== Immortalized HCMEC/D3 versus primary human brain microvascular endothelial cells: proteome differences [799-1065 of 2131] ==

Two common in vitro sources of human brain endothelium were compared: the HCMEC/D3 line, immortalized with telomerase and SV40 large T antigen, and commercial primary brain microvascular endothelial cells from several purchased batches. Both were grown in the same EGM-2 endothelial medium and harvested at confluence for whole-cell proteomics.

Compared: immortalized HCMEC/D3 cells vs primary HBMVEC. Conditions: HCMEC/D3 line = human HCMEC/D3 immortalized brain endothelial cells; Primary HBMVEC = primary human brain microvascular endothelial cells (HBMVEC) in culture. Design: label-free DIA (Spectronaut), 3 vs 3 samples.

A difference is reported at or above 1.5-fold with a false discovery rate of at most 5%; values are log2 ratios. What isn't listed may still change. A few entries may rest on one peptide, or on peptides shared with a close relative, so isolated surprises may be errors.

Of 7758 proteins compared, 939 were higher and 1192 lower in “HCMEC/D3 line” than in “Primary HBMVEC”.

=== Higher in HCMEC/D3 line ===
AIFM2 (Ferroptosis suppressor protein 1): +1.3, 3/3 agree, q=0.02; TIPIN (TIMELESS-interacting protein): +1.3, 3/3 agree, q=0.01; RSBN1L (Lysine-specific demethylase RSBN1L): +1.3, 3/3 agree, q=0.01; SLC15A3 (Solute carrier family 15 member 3): +1.2, 3/3 agree, q=0.009; GNPNAT1 (Glucosamine 6-phosphate N-acetyltransferase): +1.2, 3/3 agree, q=0.0006; IFRD1 (Interferon-related developmental regulator 1): +1.2, 2/2 agree, q=0.02; BLTP3B (Bridge-like lipid transfer protein family member 3B): +1.2, 2/2 agree, q=0.007; VSIR (V-type immunoglobulin domain-containing suppressor of T-cell activation): +1.2, 3/3 agree, q=0.01; RNF115 (E3 ubiquitin-protein ligase RNF115): +1.2, 3/3 agree, q=0.0009; MICB (MHC class I polypeptide-related sequence B): +1.2, 3/3 agree, q=0.002; TAF1 (Transcription initiation factor TFIID subunit 1): +1.2, 3/3 agree, q=0.03; SAP30 (Histone deacetylase complex subunit SAP30): +1.2, 3/3 agree, q=0.0007; IFNGR1 (Interferon gamma receptor 1): +1.2, 3/3 agree, q=0.0005; MBOAT2 (Membrane-bound glycerophospholipid O-acyltransferase 2): +1.2, 3/3 agree, q=0.02; TBC1D10A (TBC1 domain family member 10A): +1.2, 3/3 agree, q=0.0002; ZBTB17 (Zinc finger and BTB domain-containing protein 17): +1.2, 3/3 agree, q=0.01; TSC22D3 (TSC22 domain family protein 3): +1.2, 3/3 agree, q=0.01; PYGO2 (Pygopus homolog 2): +1.2, 3/3 agree, q=0.01; UHRF2 (E3 ubiquitin-protein ligase UHRF2): +1.2, 3/3 agree, q=0.0001; ELF2 (ETS-related transcription factor Elf-2): +1.2, 3/3 agree, q=0.01; OAS3 (2'-5'-oligoadenylate synthase 3): +1.2, 3/3 agree, q=0.01; NCAPH (Condensin complex subunit 2): +1.2, 3/3 agree, q=0.0001; DMAC1 (Distal membrane-arm assembly complex protein 1): +1.2, 3/3 agree, q=0.001.
TPRN (Taperin): +1.2, 3/3 agree, q=0.02; TCF20 (Transcription factor 20): +1.2, 3/3 agree, q=0.0007; PMF1 (Polyamine-modulated factor 1): +1.2, 3/3 agree, q=0.0003; KIF7 (Kinesin-like protein KIF7): +1.2, 3/3 agree, q=0.005; ZNF687 (Zinc finger protein 687): +1.2, 3/3 agree, q=0.01; RPA2 (Replication protein A 32 kDa subunit): +1.2, 3/3 agree, q=8e-05; ASMTL (Probable bifunctional dTTP/UTP pyrophosphatase/methyltransferase protein): +1.2, 3/3 agree, q=0.0006; NBR1 (Next to BRCA1 gene 1 protein): +1.2, 3/3 agree, q=0.008; RECQL5 (ATP-dependent DNA helicase Q5): +1.2, 3/3 agree, q=0.007; IRF9 (Interferon regulatory factor 9): +1.2, 3/3 agree, q=0.05; CD68 (Macrosialin): +1.2, 3/3 agree, q=0.0007; SKA3 (Spindle and kinetochore-associated protein 3): +1.2, 3/3 agree, q=0.01; NIF3L1 (NIF3-like protein 1): +1.2, 3/3 agree, q=0.0002; PRR11 (Proline-rich protein 11): +1.2, 3/3 agree, q=0.002; C9orf40 (Uncharacterized protein C9orf40): +1.2, 3/3 agree, q=0.002; SMC2 (Structural maintenance of chromosomes protein 2): +1.2, 3/3 agree, q=7e-05; PKP4 (Plakophilin-4): +1.2, 3/3 agree, q=0.001; MTG2 (Mitochondrial ribosome-associated GTPase 2): +1.2, 3/3 agree, q=0.02; NOTCH2 (Neurogenic locus notch homolog protein 2): +1.2, 3/3 agree, q=0.001; ITPK1 (Inositol-tetrakisphosphate 1-kinase): +1.2, 3/3 agree, q=0.0008; PDF (Peptide deformylase, mitochondrial): +1.2, 3/3 agree, q=0.009; CENPH (Centromere protein H): +1.2, 3/3 agree, q=0.0009; NAV1 (Neuron navigator 1): +1.2, 3/3 agree, q=0.0005.
ELOF1 (Transcription elongation factor 1 homolog): +1.2, 3/3 agree, q=0.002; HDDC2 (5'-deoxynucleotidase HDDC2): +1.2, 3/3 agree, q=0.006; PSMB9 (Proteasome subunit beta type-9): +1.2, 3/3 agree, q=0.002; CCNH (Cyclin-H): +1.2, 3/3 agree, q=0.0003; SNN (Stannin): +1.2, 3/3 agree, q=0.04; TBX3 (T-box transcription factor TBX3): +1.2, 3/3 agree, q=0.02; SLC26A2 (Sulfate transporter): +1.2, 3/3 agree, q=0.0007; PROSER2 (Proline and serine-rich protein 2): +1.2, 3/3 agree, q=0.002; EIF1AX (Eukaryotic translation initiation factor 1A, X-chromosomal): +1.2, 3/3 agree, q=0.007; RTN4IP1 (NAD(P)H oxidoreductase RTN4IP1, mitochondrial): +1.2, 3/3 agree, q=0.004; SH3KBP1 (SH3 domain-containing kinase-binding protein 1): +1.2, 3/3 agree, q=0.001; BAG2 (BAG family molecular chaperone regulator 2): +1.2, 3/3 agree, q=4e-05; USP36 (Ubiquitin carboxyl-terminal hydrolase 36): +1.2, 3/3 agree, q=0.006; PLEKHA7 (Pleckstrin homology domain-containing family A member 7): +1.1, 3/3 agree, q=0.02; CLSPN (Claspin): +1.1, 3/3 agree, q=0.01; EPB41L2 (Band 4.1-like protein 2): +1.1, 3/3 agree, q=0.0002; HAUS7 (HAUS augmin-like complex subunit 7): +1.1, 3/3 agree, q=0.003; AMOTL2 (Angiomotin-like protein 2): +1.1, 3/3 agree, q=0.001; MAP2K7 (Dual specificity mitogen-activated protein kinase kinase 7): +1.1, 3/3 agree, q=0.01; IRS1 (Insulin receptor substrate 1): +1.1, 3/3 agree, q=0.008; RAB3B (Ras-related protein Rab-3B): +1.1, 3/3 agree, q=0.01; WDHD1 (WD repeat and HMG-box DNA-binding protein 1): +1.1, 3/3 agree, q=0.0002; ZNF106 (Zinc finger protein 106): +1.1, 3/3 agree, q=0.003.
NAPRT (Nicotinate phosphoribosyltransferase): +1.1, 3/3 agree, q=0.002; CUTA (Protein CutA): +1.1, 3/3 agree, q=6e-05; SASS6 (Spindle assembly abnormal protein 6 homolog): +1.1, 3/3 agree, q=0.007; TFAP4 (Transcription factor AP-4): +1.1, 3/3 agree, q=0.03; TOX2 (TOX high mobility group box family member 2): +1.1, 3/3 agree, q=0.006; SLC38A5 (Sodium-coupled neutral amino acid transporter 5): +1.1, 3/3 agree, q=0.02; YJU2 (Splicing factor YJU2): +1.1, 3/3 agree, q=0.0003; BLM (RecQ-like DNA helicase BLM): +1.1, 3/3 agree, q=0.0007; ORC1 (Origin recognition complex subunit 1): +1.1, 3/3 agree, q=0.02; PHLDA1 (Pleckstrin homology-like domain family A member 1): +1.1, 3/3 agree, q=0.006; LIPA (Lysosomal acid lipase/cholesteryl ester hydrolase): +1.1, 3/3 agree, q=0.0009; KRI1 (Protein KRI1 homolog): +1.1, 3/3 agree, q=0.0001; CEP55 (Centrosomal protein of 55 kDa): +1.1, 3/3 agree, q=0.002; SHB (SH2 domain-containing adapter protein B): +1.1, 3/3 agree, q=0.003; UACA (Uveal autoantigen with coiled-coil domains and ankyrin repeats): +1.1, 3/3 agree, q=0.0001; DVL2 (Segment polarity protein dishevelled homolog DVL-2): +1.1, 3/3 agree, q=0.005; KIF20A (Kinesin-like protein KIF20A): +1.1, 3/3 agree, q=0.002; NCKIPSD (NCK-interacting protein with SH3 domain): +1.1, 3/3 agree, q=0.001; NUDT1 (Oxidized purine nucleoside triphosphate hydrolase): +1.1, 3/3 agree, q=0.0001; TSPYL1 (Testis-specific Y-encoded-like protein 1): +1.1, 3/3 agree, q=0.001; SLC25A17 (Peroxisomal membrane protein PMP34): +1.1, 3/3 agree, q=0.0002; NFATC2IP (NFATC2-interacting protein): +1.1, 3/3 agree, q=0.0004; SHROOM1 (Protein Shroom1): +1.1, 3/3 agree, q=0.007.
AKAP11 (A-kinase anchor protein 11): +1.1, 3/3 agree, q=0.006; BUB1 (Mitotic checkpoint serine/threonine-protein kinase BUB1): +1.1, 3/3 agree, q=0.004; NGEF (Ephexin-1): +1.1, 3/3 agree, q=0.03; CDC7 (Cell division cycle 7-related protein kinase): +1.1, 2/2 agree, q=0.02; CEP44 (Centrosomal protein of 44 kDa): +1.1, 3/3 agree, q=0.001; SMC4 (Structural maintenance of chromosomes protein 4): +1.1, 3/3 agree, q=0.0001; CIT (Citron Rho-interacting kinase): +1.1, 3/3 agree, q=0.0006; PCNT (Pericentrin): +1.1, 3/3 agree, q=0.0003; CYLD (Ubiquitin carboxyl-terminal hydrolase CYLD): +1.1, 3/3 agree, q=0.007; RFC2 (Replication factor C subunit 2): +1.1, 3/3 agree, q=9e-05; CASP1 (Caspase-1): +1.1, 3/3 agree, q=0.001; MRI1 (Methylthioribose-1-phosphate isomerase): +1.1, 3/3 agree, q=0.0001; PARP2 (Poly [ADP-ribose] polymerase 2): +1.1, 3/3 agree, q=0.001; PC (Pyruvate carboxylase, mitochondrial): +1.1, 3/3 agree, q=0.003; NCAPG (Condensin complex subunit 3): +1.1, 3/3 agree, q=0.0003; FGD4 (FYVE, RhoGEF and PH domain-containing protein 4): +1.1, 3/3 agree, q=4e-05; SMAP2 (Stromal membrane-associated protein 2): +1.1, 3/3 agree, q=0.003; SPRY4 (Protein sprouty homolog 4): +1.1, 3/3 agree, q=0.009; POLE (DNA polymerase epsilon catalytic subunit A): +1.0, 3/3 agree, q=0.01; SOWAHC (Ankyrin repeat domain-containing protein SOWAHC): +1.0, 3/3 agree, q=0.003; CDK1 (Cyclin-dependent kinase 1): +1.0, 3/3 agree, q=6e-05; MED13L (Mediator of RNA polymerase II transcription subunit 13-like): +1.0, 3/3 agree, q=0.01; RIF1 (Telomere-associated protein RIF1): +1.0, 3/3 agree, q=0.0007.
ATAD5 (ATPase family AAA domain-containing protein 5): +1.0, 3/3 agree, q=0.02; PMS1 (PMS1 protein homolog 1): +1.0, 3/3 agree, q=0.003; SLC35F5 (Solute carrier family 35 member F5): +1.0, 3/3 agree, q=0.02; TUT4 (Terminal uridylyltransferase 4): +1.0, 3/3 agree, q=0.01; PMM1 (Phosphomannomutase 1): +1.0, 3/3 agree, q=0.001; HAUS6 (HAUS augmin-like complex subunit 6): +1.0, 3/3 agree, q=6e-05; SHMT1 (Serine hydroxymethyltransferase, cytosolic): +1.0, 3/3 agree, q=0.0005; TBC1D8 (TBC1 domain family member 8): +1.0, 3/3 agree, q=0.002; GLIPR2 (Golgi-associated plant pathogenesis-related protein 1): +1.0, 3/3 agree, q=0.004; CAP2 (Adenylyl cyclase-associated protein 2): +1.0, 3/3 agree, q=0.0004; CKS1B (Cyclin-dependent kinases regulatory subunit 1): +1.0, 3/3 agree, q=0.0001; EXOSC7 (Exosome complex component RRP42): +1.0, 3/3 agree, q=0.0005; RAMAC (RNA guanine-N7 methyltransferase activating subunit): +1.0, 3/3 agree, q=0.002; PCBP3 (Poly(rC)-binding protein 3): +1.0, 3/3 agree, q=0.002; ASF1B (Histone chaperone ASF1B): +1.0, 3/3 agree, q=0.002; ITPR1 (Inositol 1,4,5-trisphosphate-gated calcium channel ITPR1): +1.0, 3/3 agree, q=0.0005; YY1AP1 (YY1-associated protein 1): +1.0, 3/3 agree, q=0.04; RSKR (Ribosomal protein S6 kinase-related protein): +1.0, 3/3 agree, q=0.005.

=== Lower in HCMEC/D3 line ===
DOCK3 (Dedicator of cytokinesis protein 3): -1.5, 3/3 agree, q=0.0001; ICOSLG (ICOS ligand): -1.5, 3/3 agree, q=0.02; PDE8A (High affinity cAMP-specific and IBMX-insensitive 3',5'-cyclic phosphodiesterase 8A): -1.5, 3/3 agree, q=0.02; SOX17 (Transcription factor SOX-17): -1.5, 3/3 agree, q=0.03; B3GALT6 (Beta-1,3-galactosyltransferase 6): -1.5, 3/3 agree, q=0.001; ABHD16A (Phosphatidylserine lipase ABHD16A): -1.5, 3/3 agree, q=0.0002; L3MBTL3 (Lethal(3)malignant brain tumor-like protein 3): -1.5, 3/3 agree, q=0.007; KCNAB1 (Voltage-gated potassium channel subunit beta-1): -1.5, 3/3 agree, q=0.05; RCN1 (Reticulocalbin-1): -1.5, 3/3 agree, q=3e-05.
WWTR1 (WW domain-containing transcription regulator protein 1): -1.5, 3/3 agree, q=0.0002; FES (Tyrosine-protein kinase Fes/Fps): -1.5, 3/3 agree, q=0.001; FSCN1 (Fascin): -1.5, 3/3 agree, q=3e-05; EHD2 (EH domain-containing protein 2): -1.5, 3/3 agree, q=0.0003; TCAF2 (TRPM8 channel-associated factor 2): -1.5, 2/2 agree, q=0.0006; CTIF (CBP80/20-dependent translation initiation factor): -1.5, 3/3 agree, q=0.0004; GLCE (D-glucuronyl C5-epimerase): -1.5, 3/3 agree, q=0.0001; MMAA (Methylmalonic aciduria type A protein, mitochondrial): -1.5, 3/3 agree, q=0.03; AKAP12 (A-kinase anchor protein 12): -1.4, 3/3 agree, q=4e-05.
FRMD8 (FERM domain-containing protein 8): -1.4, 3/3 agree, q=7e-05; FDXR (NADPH:adrenodoxin oxidoreductase, mitochondrial): -1.4, 3/3 agree, q=0.003; TAMM41 (Phosphatidate cytidylyltransferase, mitochondrial): -1.4, 3/3 agree, q=0.0004; SWAP70 (Switch-associated protein 70): -1.4, 3/3 agree, q=8e-05; IL6ST (Interleukin-6 receptor subunit beta): -1.4, 3/3 agree, q=3e-05; TAMALIN (Protein TAMALIN): -1.4, 3/3 agree, q=0.007; CTSB (Cathepsin B): -1.4, 3/3 agree, q=4e-05; ZCCHC2 (Zinc finger CCHC domain-containing protein 2): -1.4, 3/3 agree, q=0.02; HMGN5 (High mobility group nucleosome-binding domain-containing protein 5): -1.4, 3/3 agree, q=0.003.
ITPKC (Inositol-trisphosphate 3-kinase C): -1.4, 3/3 agree, q=0.002; GALNT6 (Polypeptide N-acetylgalactosaminyltransferase 6): -1.4, 3/3 agree, q=0.001; DDX60L (Probable ATP-dependent RNA helicase DDX60-like): -1.4, 3/3 agree, q=0.008; SYNE1 (Nesprin-1): -1.4, 3/3 agree, q=0.002; RELL1 (RELT-like protein 1): -1.4, 3/3 agree, q=0.009; AAMDC (Mth938 domain-containing protein): -1.4, 3/3 agree, q=0.0002; CD9 (CD9 antigen): -1.4, 3/3 agree, q=0.0001; GRB10 (Growth factor receptor-bound protein 10): -1.4, 3/3 agree, q=0.0008; PPP2R2A (Serine/threonine-protein phosphatase 2A 55 kDa regulatory subunit B alpha isoform): -1.4, 3/3 agree, q=0.0002.
CHST14 (Carbohydrate sulfotransferase 14): -1.4, 3/3 agree, q=0.0003; ELAPOR2 (Endosome/lysosome-associated apoptosis and autophagy regulator family member 2): -1.4, 2/2 agree, q=0.002; TMEM109 (Voltage-gated monoatomic cation channel TMEM109): -1.4, 3/3 agree, q=8e-05; ITGA5 (Integrin alpha-5): -1.4, 3/3 agree, q=0.0005; ANKRD50 (Ankyrin repeat domain-containing protein 50): -1.4, 3/3 agree, q=0.01; MMP14 (Matrix metalloproteinase-14): -1.4, 3/3 agree, q=0.0002; TGFBRAP1 (Transforming growth factor-beta receptor-associated protein 1): -1.4, 3/3 agree, q=0.001; ARMCX2 (Armadillo repeat-containing X-linked protein 2): -1.4, 3/3 agree, q=0.002; RHOF (Rho-related GTP-binding protein RhoF): -1.4, 3/3 agree, q=0.02.
FHIP2B (FHF complex subunit HOOK-interacting protein 2B): -1.4, 3/3 agree, q=0.002; APP (Amyloid-beta precursor protein): -1.4, 3/3 agree, q=0.0002; PPP1R12C (Protein phosphatase 1 regulatory subunit 12C): -1.4, 3/3 agree, q=0.0002; TOR4A (Torsin-4A): -1.4, 3/3 agree, q=0.0002; TRIAP1 (TP53-regulated inhibitor of apoptosis 1): -1.4, 3/3 agree, q=0.0007; CAV2 (Caveolin-2): -1.4, 3/3 agree, q=0.0004; PIEZO1 (Piezo-type mechanosensitive ion channel component 1): -1.4, 3/3 agree, q=0.0006; TM7SF2 (Delta(14)-sterol reductase TM7SF2): -1.4, 3/3 agree, q=0.05; LRPAP1 (Alpha-2-macroglobulin receptor-associated protein): -1.4, 3/3 agree, q=6e-05.
HOXB4 (Homeobox protein Hox-B4): -1.4, 3/3 agree, q=0.002; ECH1 (Delta(3,5)-Delta(2,4)-dienoyl-CoA isomerase, mitochondrial): -1.4, 3/3 agree, q=0.002; PGM2L1 (Glucose 1,6-bisphosphate synthase): -1.4, 3/3 agree, q=0.0007; TNFRSF10D (Tumor necrosis factor receptor superfamily member 10D): -1.4, 3/3 agree, q=0.04; TRIM5 (Tripartite motif-containing protein 5): -1.4, 3/3 agree, q=0.0009; LYVE1 (Lymphatic vessel endothelial hyaluronic acid receptor 1): -1.4, 3/3 agree, q=0.002; SLC43A2 (Large neutral amino acids transporter small subunit 4): -1.4, 3/3 agree, q=0.003; PAM (Peptidyl-glycine alpha-amidating monooxygenase): -1.4, 3/3 agree, q=0.001; SELENON (Selenoprotein N): -1.4, 3/3 agree, q=0.0002.
ITFG1 (T-cell immunomodulatory protein): -1.4, 3/3 agree, q=0.01; CTNNB1 (Catenin beta-1): -1.4, 3/3 agree, q=1e-05; FAHD1 (Oxaloacetate tautomerase FAHD1, mitochondrial): -1.3, 3/3 agree, q=0.0006; LIMD2 (LIM domain-containing protein 2): -1.3, 3/3 agree, q=0.01; EXTL3 (Exostosin-like 3): -1.3, 3/3 agree, q=0.002; ITGAV (Integrin alpha-V): -1.3, 3/3 agree, q=0.0001; DIPK1B (Divergent protein kinase domain 1B): -1.3, 3/3 agree, q=0.002; TM7SF3 (Transmembrane 7 superfamily member 3): -1.3, 3/3 agree, q=0.001; KCTD21 (BTB/POZ domain-containing protein KCTD21): -1.3, 3/3 agree, q=0.03.
BCHE (Cholinesterase): -1.3, 3/3 agree, q=0.004; ASPHD2 (Aspartate beta-hydroxylase domain-containing protein 2): -1.3, 3/3 agree, q=0.009; RAB33B (Ras-related protein Rab-33B): -1.3, 3/3 agree, q=0.0006; PFKFB3 (6-phosphofructo-2-kinase/fructose-2,6-bisphosphatase 3): -1.3, 3/3 agree, q=0.004; CLUAP1 (Clusterin-associated protein 1): -1.3, 3/3 agree, q=0.01; RALGAPA2 (Ral GTPase-activating protein subunit alpha-2): -1.3, 3/3 agree, q=0.0008; ZNF185 (Zinc finger protein 185): -1.3, 3/3 agree, q=0.0001; ITGA2 (Integrin alpha-2): -1.3, 3/3 agree, q=4e-05; EHD4 (EH domain-containing protein 4): -1.3, 3/3 agree, q=0.0005.
ITGB2/ITGB7 (Integrin beta-2): -1.3, 3/3 agree, q=0.02; COLEC12 (Collectin-12): -1.3, 3/3 agree, q=0.0002; TP53I3 (Quinone oxidoreductase PIG3): -1.3, 3/3 agree, q=3e-05; NECTIN2 (Nectin-2): -1.3, 3/3 agree, q=0.001; FKBP14 (Peptidyl-prolyl cis-trans isomerase FKBP14): -1.3, 3/3 agree, q=0.002; ZC3HAV1L (Zinc finger CCCH-type antiviral protein 1-like): -1.3, 3/3 agree, q=0.0005; QPCTL (Glutaminyl-peptide cyclotransferase-like protein): -1.3, 3/3 agree, q=0.0001; SESN2 (Sestrin-2): -1.3, 3/3 agree, q=0.02; CTSC (Dipeptidyl peptidase 1): -1.3, 3/3 agree, q=0.0002.
ME3 (NADP-dependent malic enzyme, mitochondrial): -1.3, 3/3 agree, q=0.01; PIK3C2B (Phosphatidylinositol 4-phosphate 3-kinase C2 domain-containing subunit beta): -1.3, 3/3 agree, q=0.006; TRPM4 (Transient receptor potential cation channel subfamily M member 4): -1.3, 3/3 agree, q=0.007; WFS1 (Wolframin): -1.3, 3/3 agree, q=0.0001; PDIA4 (Protein disulfide-isomerase A4): -1.3, 3/3 agree, q=1e-05; CAVIN1 (Caveolae-associated protein 1): -1.3, 3/3 agree, q=0.0007; RBM47 (RNA-binding protein 47): -1.3, 2/2 agree, q=0.02; LDB1 (LIM domain-binding protein 1): -1.3, 3/3 agree, q=0.0008; IFITM2 (Interferon-induced transmembrane protein 2): -1.3, 3/3 agree, q=0.003.
KCTD12 (BTB/POZ domain-containing protein KCTD12): -1.3, 3/3 agree, q=0.0002; WDFY3 (WD repeat and FYVE domain-containing protein 3): -1.3, 3/3 agree, q=0.0006; SETD3 (Actin-histidine N-methyltransferase): -1.3, 3/3 agree, q=0.0002; CPNE8 (Copine-8): -1.3, 3/3 agree, q=0.005; MTHFR (Methylenetetrahydrofolate reductase (NADPH)): -1.3, 3/3 agree, q=0.009; FKRP (Ribitol 5-phosphate transferase FKRP): -1.3, 3/3 agree, q=0.006; HYOU1 (Hypoxia up-regulated protein 1): -1.3, 3/3 agree, q=1e-05; FBXO10 (F-box only protein 10): -1.3, 3/3 agree, q=0.007; VPS8 (Vacuolar protein sorting-associated protein 8 homolog): -1.3, 3/3 agree, q=0.0004.
TUBB3 (Tubulin beta-3 chain): -1.3, 3/3 agree, q=0.0002; DDHD2 (Triacylglycerol hydrolase DDHD2): -1.3, 3/3 agree, q=0.001; CCND1 (G1/S-specific cyclin-D1): -1.3, 3/3 agree, q=0.0001; CD81 (CD81 antigen): -1.2, 3/3 agree, q=2e-05; NOMO3/NOMO2 (BOS complex subunit NOMO3): -1.2, 3/3 agree, q=0.0001; NUDT4 (Diphosphoinositol polyphosphate phosphohydrolase 2): -1.2, 3/3 agree, q=0.0001; GRK5 (G protein-coupled receptor kinase 5): -1.2, 3/3 agree, q=0.001; FSTL1 (Follistatin-related protein 1): -1.2, 3/3 agree, q=0.0004; CD59 (CD59 glycoprotein): -1.2, 3/3 agree, q=0.001.
C2orf76 (UPF0538 protein C2orf76): -1.2, 3/3 agree, q=0.003; PDIA6 (Protein disulfide-isomerase A6): -1.2, 3/3 agree, q=2e-05; TRIM65 (E3 ubiquitin-protein ligase TRIM65): -1.2, 3/3 agree, q=0.001; NUCB1 (Nucleobindin-1): -1.2, 3/3 agree, q=4e-05; MLKL (Mixed lineage kinase domain-like protein): -1.2, 3/3 agree, q=0.0006; TECPR2 (Tectonin beta-propeller repeat-containing protein 2): -1.2, 3/3 agree, q=0.003; PPP3CC (Serine/threonine-protein phosphatase 2B catalytic subunit gamma isoform): -1.2, 3/3 agree, q=0.01; LIMS2 (LIM and senescent cell antigen-like-containing domain protein 2): -1.2, 3/3 agree, q=0.02; EOGT (EGF domain-specific O-linked N-acetylglucosamine transferase): -1.2, 3/3 agree, q=0.0002.
BMPR2 (Bone morphogenetic protein receptor type-2): -1.2, 3/3 agree, q=0.0009; PRXL2C (Peroxiredoxin-like 2C): -1.2, 3/3 agree, q=0.03; CLEC14A (C-type lectin domain family 14 member A): -1.2, 3/3 agree, q=0.003; DNAJC10 (DnaJ homolog subfamily C member 10): -1.2, 3/3 agree, q=3e-05; FOCAD (Focadhesin): -1.2, 3/3 agree, q=0.0002; NOL4L (Nucleolar protein 4-like): -1.2, 3/3 agree, q=0.0001; CTNNA1 (Catenin alpha-1): -1.2, 3/3 agree, q=5e-05; BCL2L12 (Bcl-2-like protein 12): -1.2, 3/3 agree, q=0.003.